# (R,R)-butanediol dehydrogenase (BDH1) in Saccharomyces cerevisiae

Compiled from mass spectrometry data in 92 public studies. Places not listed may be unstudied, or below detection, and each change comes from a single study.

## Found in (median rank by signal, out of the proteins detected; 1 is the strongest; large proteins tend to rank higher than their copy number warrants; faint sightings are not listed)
* meiotic cells  no. 460 of 2600 (1 study)
* cultured cells  no. 770 of 3000 (84 studies, middle half 510 to 1000)
* colonies  no. 900 of 2500 (1 study)
* yeast bread (Triticum aestivum with Saccharomyces cerevisiae)  no. 720 of 1400 (1 study)

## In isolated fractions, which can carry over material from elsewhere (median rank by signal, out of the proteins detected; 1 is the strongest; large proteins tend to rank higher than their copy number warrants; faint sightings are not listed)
* cultured cells, cytosol  no. 620 of 2600 (1 study)
* cultured cells, soluble fraction  no. 520 of 1800 (1 study)

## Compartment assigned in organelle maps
* cytosol  yeast cells

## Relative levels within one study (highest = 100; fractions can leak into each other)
* fractions of cultured cells: 50 kDa filter retentate 100, 30 kDa filter retentate 64, 100 kDa filter retentate 46
* fractions of cultured cells: cytosol 100, 3,000 g pellet 30, 1,000 g pellet 26, 24,000 g pellet 24, down to 78,000 g pellet 17

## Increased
* soluble fraction of Saccharomyces cerevisiae cultures; 37 °C for 30 min vs 25 °C: 2.1x (n=6)
* soluble fraction of Saccharomyces cerevisiae cultures; 42 °C for 30 min vs 25 °C: 1.5x (n=6)
* soluble fraction of Saccharomyces cerevisiae cultures; 37 °C for 30 min then recovery at 25 °C vs 25 °C: 2.3x (n=3)
* soluble fraction of Saccharomyces cerevisiae cultures; 42 °C for 30 min then recovery at 25 °C vs 25 °C: 1.8x (n=3)
* insoluble pellet fraction of Saccharomyces cerevisiae cultures; 42 °C for 30 min vs 25 °C: 6.2x (n=3)
* chromatin fraction of alpha-factor G1-arrested Saccharomyces cerevisiae cells; Zeocin vs untreated, in wild-type cells: 1.3x (n=3)
* Saccharomyces cerevisiae cells; 42 °C for 60 min vs 25 °C, wild type: 7.7x (n=3)
* Saccharomyces cerevisiae cells; 37 °C for 60 min vs 25 °C, wild type: 5x (n=2)
* Saccharomyces cerevisiae cells; 42 °C for 60 min vs 25 °C, Hsf1-depleted Msn2/4-deleted cells: 6.4x (n=3)
* Saccharomyces cerevisiae cells; 37 °C for 60 min vs 25 °C, Hsf1-depleted Msn2/4-deleted cells: 7.1x (n=3)
* Saccharomyces cerevisiae anchor-away strain cells; 42 °C for 30 min vs 25 °C, control strain: 3.8x (n=3)
* formaldehyde cross-linked total lysate (low-speed clarified) of Saccharomyces cerevisiae cells expressing Myc-tagged Tpk3; heat stress (39 C) vs unstressed: 2.3x (n=3)
* high-speed sedimentation fractions of cross-linked lysate of Saccharomyces cerevisiae cells expressing Myc-tagged Tpk3; heat stress (39 C) vs unstressed, supernatant fraction: 2.1x (n=3)
* Saccharomyces cerevisiae BY4741 cells; 2 h glycerol at 37°C vs glucose, wild type: 4.1x (n=4)
* clarified lysate of Saccharomyces cerevisiae BY4742 cells from log-phase culture; desiccated and rehydrated soluble fraction vs total lysate: 1.7x (n=3)
* whole cells of Saccharomyces cerevisiae strain BY4741; oleate vs glucose as carbon source: 1.7x (n=4)
* haploid Saccharomyces cerevisiae cells grown in SCD medium; prior heat shock vs no heat shock, 1 h glucose starvation: 1.6x (n=4)
* mitochondria isolated from Saccharomyces cerevisiae YPH499 cells; 37 °C vs 23 °C in wild type: 2x (n=4)

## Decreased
* Saccharomyces cerevisiae bioethanol strain Ethanol Red grown in anaerobic glucose-limited chemostats; 12 °C vs 30 °C: 17x (n=3)
* Saccharomyces cerevisiae cells; Hsf1 depletion with Msn2/Msn4 deletion vs wild type, at 37 °C for 60 min: 3.2x (n=3)
* Saccharomyces cerevisiae cells; Hsf1 depletion with Msn2/Msn4 deletion vs wild type, at 42 °C for 60 min: 8.4x (n=3)
* Saccharomyces cerevisiae anchor-away strain cells; Hsf1 depletion with Msn2/Msn4 deletion vs control strain, at 42 °C for 30 min: 3.6x (n=3)
* Saccharomyces cerevisiae cells; 2 h recovery vs YPE growth, wild type: 1.7x (n=3)
* Saccharomyces cerevisiae BY4741 rrp6 deletion cells vs Saccharomyces cerevisiae BY4741 wild-type cells; rrp6 deletion vs wild type, both naive: 1.6x (n=4)

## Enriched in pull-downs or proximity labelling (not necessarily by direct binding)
* anti-FLAG pull-downs from lysed mitochondria of Saccharomyces cerevisiae; Phb2-FLAG pull-down vs untagged wild-type control, LDS elution: 3.2x (n=3)